**OxPS 18:0_20:5+3O**

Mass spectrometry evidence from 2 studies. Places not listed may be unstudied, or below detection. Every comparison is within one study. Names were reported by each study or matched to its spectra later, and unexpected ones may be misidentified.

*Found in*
* basal ganglia (Mus musculus): 2 studies
* cerebellum (Mus musculus): 2 studies
* cerebral cortex (Mus musculus): 2 studies
* hippocampus (Mus musculus): 2 studies
* hypothalamus (Mus musculus): 2 studies
* medulla (Mus musculus): 2 studies
* midbrain (Mus musculus): 2 studies
* olfactory bulb (Mus musculus): 2 studies
* pons (Mus musculus): 2 studies
* thalamus (Mus musculus): 2 studies